## Blood plasma proteome of intubated extremely premature human infants

Plasma was taken from extremely premature infants on ventilatory support who were enrolled in a trial of inhaled nitric oxide for chronic lung disease. Most samples were drawn several weeks after birth. The samples were profiled to see which lung-fluid proteins could come from the circulation.

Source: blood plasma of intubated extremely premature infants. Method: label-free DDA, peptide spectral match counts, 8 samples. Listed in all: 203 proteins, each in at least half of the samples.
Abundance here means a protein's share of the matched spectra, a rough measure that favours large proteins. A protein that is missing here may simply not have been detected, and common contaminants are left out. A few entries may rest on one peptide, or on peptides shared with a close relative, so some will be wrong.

1. ALB – Albumin	24%
2. A2M – Alpha-2-macroglobulin	9.7%
3. C3 – Complement C3	4.7%
4. TF – Serotransferrin	3.4%
5. SERPINA1 – Alpha-1-antitrypsin	2.9%
6. APOB – Apolipoprotein B-100	2.9%
7. PZP – Pregnancy zone protein	2.9%
8. APOA1 – Apolipoprotein A-I	2.2%
9. FGB – Fibrinogen beta chain	1.9%
10. C4B – Complement C4-B	1.8%
11. C4A – Complement C4-A	1.8%
12. AHSG – Alpha-2-HS-glycoprotein	1.6%
13. IGHG1 – Immunoglobulin heavy constant gamma 1	1.5%
14. FGG – Fibrinogen gamma chain	1.4%
15. FGA – Fibrinogen alpha chain	1.3%
16. HBB – Hemoglobin subunit beta	1.2%
17. CP – Ceruloplasmin	1.1%
18. IGKC – Immunoglobulin kappa constant	1.1%
19. AGT – Angiotensinogen	1.1%
20. CFH – Complement factor H	1%
21. GC – Vitamin D-binding protein	1%
22. APOA4 – Apolipoprotein A-IV	0.89%
23. HBA1 – Hemoglobin subunit alpha	0.84%
24. IGHG3 – Immunoglobulin heavy constant gamma 3	0.76%
25. AFP – Alpha-fetoprotein	0.74%
26. APOA2 – Apolipoprotein A-II	0.68%
27. IGHG4 – Immunoglobulin heavy constant gamma 4	0.65%
28. IGLC2 – Ig lambda-2 chain C regions	0.64%
29. FN1 – Fibronectin	0.63%
30. HPX – Hemopexin	0.61%
31. IGHG2 – Immunoglobulin heavy constant gamma 2	0.6%
32. C5 – Complement C5	0.6%
33. ITIH4 – Inter-alpha-trypsin inhibitor heavy chain H4	0.58%
34. ITIH2 – Inter-alpha-trypsin inhibitor heavy chain H2	0.58%
35. IGLL5 – Immunoglobulin lambda-like polypeptide 5	0.55%
36. IGHM – Immunoglobulin heavy constant mu	0.54%
37. IGLC1 – Immunoglobulin lambda constant 1	0.53%
38. HBD – Hemoglobin subunit delta	0.53%
39. SERPINC1 – Antithrombin-III	0.5%
40. F2 – Prothrombin	0.49%
41. CFB – Complement factor B	0.49%
42. ORM1 – Alpha-1-acid glycoprotein 1	0.47%
43. AFM – Afamin	0.47%
44. SERPING1 – Plasma protease C1 inhibitor	0.47%
45. SERPINA3 – Alpha-1-antichymotrypsin	0.44%
46. KNG1 – Kininogen-1	0.43%
47. APOH – Beta-2-glycoprotein 1	0.43%
48. APOE – Apolipoprotein E	0.43%
49. ITIH1 – Inter-alpha-trypsin inhibitor heavy chain H1	0.42%
50. PLG – Plasminogen	0.38%
51. HBG2 – Hemoglobin subunit gamma-2	0.38%
52. A1BG – Alpha-1B-glycoprotein	0.36%
53. HBG1 – Hemoglobin subunit gamma-1	0.35%
54. TTR – Transthyretin	0.29%
55. PGLYRP2 – N-acetylmuramoyl-L-alanine amidase	0.27%
56. AMBP – Protein AMBP	0.26%
57. LUM – Lumican	0.24%
58. VTN – Vitronectin	0.24%
59. C4BPA – C4b-binding protein alpha chain	0.24%
60. ORM2 – Alpha-1-acid glycoprotein 2	0.23%
61. SERPINA7 – Thyroxine-binding globulin	0.23%
62. GSN – Gelsolin	0.22%
63. LRG1 – Leucine-rich alpha-2-glycoprotein	0.22%
64. AZGP1 – Zinc-alpha-2-glycoprotein	0.22%
65. ITIH3 – Inter-alpha-trypsin inhibitor heavy chain H3	0.21%
66. C7 – Complement component C7	0.2%
67. C1S – Complement C1s subcomponent	0.2%
68. C1R – Complement C1r subcomponent	0.2%
69. IGHA1 – Immunoglobulin heavy constant alpha 1	0.2%
70. SERPINF2 – Alpha-2-antiplasmin	0.2%
71. HRG – Histidine-rich glycoprotein	0.19%
72. KRT8 – Keratin, type II cytoskeletal 8	0.18%
73. IGKV3-20 – Immunoglobulin kappa variable 3-20	0.18%
74. SERPINA6 – Corticosteroid-binding globulin	0.17%
75. SERPINF1 – Pigment epithelium-derived factor	0.16%
76. KRT7 – Keratin, type II cytoskeletal 7	0.16%
77. CLU – Clusterin	0.16%
78. FBLN1 – Fibulin-1	0.15%
79. CA1 – Carbonic anhydrase 1	0.15%
80. SHBG – Sex hormone-binding globulin	0.15%
81. ATRN – Attractin	0.15%
82. C6 – Complement component C6	0.15%
83. CPN2 – Carboxypeptidase N subunit 2	0.15%
84. SERPINA4 – Kallistatin	0.14%
85. C2 – Complement C2	0.13%
86. CFI – Complement factor I	0.12%
87. ADIPOQ – Adiponectin	0.12%
88. IGHV3-13 – Immunoglobulin heavy variable 3-13	0.12%
89. POSTN – Periostin	0.11%
90. APOC2 – Apolipoprotein C-II	0.11%
91. PRDX2 – Peroxiredoxin-2	0.1%
92. LBP – Lipopolysaccharide-binding protein	0.1%
93. PLTP – Phospholipid transfer protein	0.1%
94. APOC3 – Apolipoprotein C-III	0.1%
95. SERPIND1 – Heparin cofactor 2	0.1%
96. PON1 – Serum paraoxonase/arylesterase 1	0.098%
97. APCS – Serum amyloid P-component	0.094%
98. THBS1 – Thrombospondin-1	0.093%
99. HPR – Haptoglobin-related protein	0.092%
100. RBP4 – Retinol-binding protein 4	0.092%
101. IGHA2 – Immunoglobulin heavy constant alpha 2	0.091%
102. IGKV1D-33 – Immunoglobulin kappa variable 1D-33	0.089%
103. LGALS3BP – Galectin-3-binding protein	0.088%
104. C9 – Complement component C9	0.088%
105. C8B – Complement component C8 beta chain	0.086%
106. CLEC3B – Tetranectin	0.084%
107. F13B – Coagulation factor XIII B chain	0.084%
108. IGKV4-1 – Immunoglobulin kappa variable 4-1	0.084%
109. CD5L – CD5 antigen-like	0.083%
110. HBE1 – Hemoglobin subunit epsilon	0.081%
111. KLKB1 – Plasma kallikrein	0.08%
112. IGKV1-17 – Immunoglobulin kappa variable 1-17	0.08%
113. HP – Haptoglobin	0.072%
114. IGHV3-23 – Immunoglobulin heavy variable 3-23	0.071%
115. PROS1 – Vitamin K-dependent protein S	0.071%
116. F5 – Coagulation factor V	0.068%
117. CFHR1 – Complement factor H-related protein 1	0.067%
118. THBS4 – Thrombospondin-4	0.065%
119. IGHV3-33 – Immunoglobulin heavy variable 3-33	0.064%
120. TGFBI – Transforming growth factor-beta-induced protein ig-h3	0.063%
121. IGKV1-33 – Immunoglobulin kappa variable 1-33	0.063%
122. PPBP – Platelet basic protein	0.061%
123. APOD – Apolipoprotein D	0.061%
124. ACTB – Actin, cytoplasmic 1	0.058%
125. IGHV4-34 – Immunoglobulin heavy variable 4-34	0.057%
126. VWF – von Willebrand factor	0.056%
127. IGKV1-5 – Immunoglobulin kappa variable 1-5	0.054%
128. IGLV1-47 – Immunoglobulin lambda variable 1-47	0.051%
129. CPN1 – Carboxypeptidase N catalytic chain	0.048%
130. PI16 – Peptidase inhibitor 16	0.048%
131. COMP – Cartilage oligomeric matrix protein	0.047%
132. APOM – Apolipoprotein M	0.045%
133. C8A – Complement component C8 alpha chain	0.045%
134. C1QC – Complement C1q subcomponent subunit C	0.043%
135. FCN3 – Ficolin-3	0.041%
136. SLC4A1 – Band 3 anion transport protein	0.04%
137. KRT19 – Keratin, type I cytoskeletal 19	0.04%
138. MST1 – Hepatocyte growth factor-like protein	0.038%
139. COL1A1 – Collagen alpha-1(I) chain	0.038%
140. C1RL – Complement C1r subcomponent-like protein	0.036%
141. IGLV3-19 – Immunoglobulin lambda variable 3-19	0.035%
142. IGHV3-53 – Immunoglobulin heavy variable 3-53	0.035%
143. JCHAIN – Immunoglobulin J chain	0.035%
144. GPLD1 – Phosphatidylinositol-glycan-specific phospholipase D	0.035%
145. CDH5 – Cadherin-5	0.035%
146. SAA4 – Serum amyloid A-4 protein	0.035%
147. F12 – Coagulation factor XII	0.034%
148. PF4 – Platelet factor 4	0.034%
149. IGKV3-15 – Immunoglobulin kappa variable 3-15	0.031%
150. C1QB – Complement C1q subcomponent subunit B	0.031%
151. LDHB – L-lactate dehydrogenase B chain	0.031%
152. UBB – Polyubiquitin-B	0.031%
153. IGHV1-69 – Immunoglobulin heavy variable 1-69	0.031%
154. C8G – Complement component C8 gamma chain	0.03%
155. B2M – Beta-2-microglobulin	0.03%
156. IGLV3-21 – Immunoglobulin lambda variable 3-21	0.03%
157. MBL2 – Mannose-binding protein C	0.03%
158. PPIA – Peptidyl-prolyl cis-trans isomerase A	0.03%
159. IGKV2D-28 – Immunoglobulin kappa variable 2D-28	0.03%
160. BTD – Biotinidase	0.029%
161. FCGBP – IgGFc-binding protein	0.029%
162. APOC1 – Apolipoprotein C-I	0.027%
163. BLVRB – Flavin reductase (NADPH)	0.026%
164. GAPDH – Glyceraldehyde-3-phosphate dehydrogenase	0.026%
165. IGHV3-7 – Immunoglobulin heavy variable 3-7	0.026%
166. CAT – Catalase	0.026%
167. HABP2 – Factor VII-activating protease	0.026%
168. IGHV1-46 – Immunoglobulin heavy variable 1-46	0.026%
169. COL6A3 – Collagen alpha-3(VI) chain	0.025%
170. S100A9 – Protein S100-A9	0.025%
171. PRDX1 – Peroxiredoxin-1	0.023%
172. IGLV1-40 – Immunoglobulin lambda variable 1-40	0.022%
173. F13A1 – Coagulation factor XIII A chain	0.022%
174. GP1BA – Platelet glycoprotein Ib alpha chain	0.022%
175. SERPINA10 – Protein Z-dependent protease inhibitor	0.022%
176. CD44 – CD44 antigen	0.022%
177. IGKV1-16 – Immunoglobulin kappa variable 1-16	0.021%
178. SELENOP – Selenoprotein P	0.021%
179. CFHR5 – Complement factor H-related protein 5	0.021%
180. PROCR – Endothelial protein C receptor	0.018%
181. PRG4 – Proteoglycan 4	0.018%
182. IGLV1-51 – Immunoglobulin lambda variable 1-51	0.018%
183. IGLV3-25 – Immunoglobulin lambda variable 3-25	0.017%
184. MASP1 – Mannan-binding lectin serine protease 1	0.017%
185. CD14 – Monocyte differentiation antigen CD14	0.017%
186. CST3 – Cystatin-C	0.017%
187. TNC – Tenascin	0.017%
188. NIPSNAP2 – Protein NipSnap homolog 2	0.017%
189. MASP2 – Mannan-binding lectin serine protease 2	0.017%
190. PROZ – Vitamin K-dependent protein Z	0.017%
191. APOL1 – Apolipoprotein L1	0.014%
192. JUP – Junction plakoglobin	0.013%
193. IGF2 – Insulin-like growth factor 2	0.013%
194. ECM1 – Extracellular matrix protein 1	0.013%
195. HSPA8 – Heat shock cognate 71 kDa protein	0.013%
196. IGHV1-2 – Immunoglobulin heavy variable 1-2	0.013%
197. FETUB – Fetuin-B	0.013%
198. CETP – Cholesteryl ester transfer protein	0.013%
199. SELL – L-selectin	0.013%
200. LYZ – Lysozyme C	0.012%
201. IGLV6-57 – Immunoglobulin lambda variable 6-57	0.012%
202. IGFALS – Insulin-like growth factor-binding protein complex acid labile subunit	0.012%
203. IGHV3-11 – Immunoglobulin heavy variable 3-11	0.012%

The list is dominated by classic abundant plasma proteins: albumin, alpha-2-macroglobulin, complement C3, transferrin, apolipoproteins and fibrinogen chains. Alpha-fetoprotein and fetal gamma-2 globin are prominent, as expected in infants born very early. Hemoglobin chains may partly reflect hemolysis during blood collection or handling.